## Amuc_0176 Peptidase S1 and S6 chymotrypsin/Hap in Akkermansia muciniphila [B2ULX6]

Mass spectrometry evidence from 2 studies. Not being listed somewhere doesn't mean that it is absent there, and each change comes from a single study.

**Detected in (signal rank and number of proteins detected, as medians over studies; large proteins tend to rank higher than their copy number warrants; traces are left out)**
- cultured cells [no. 750 of 1500 (1 study)]

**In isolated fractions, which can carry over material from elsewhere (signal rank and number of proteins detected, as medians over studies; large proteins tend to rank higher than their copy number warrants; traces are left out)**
- cultured cells, extracellular vesicles [no. 110 of 1200 (1 study)]

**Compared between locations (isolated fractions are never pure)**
- secreted fractions of Akkermansia muciniphila culture medium | extracellular vesicles vs EV-free supernatant | 3.6× higher (n=3)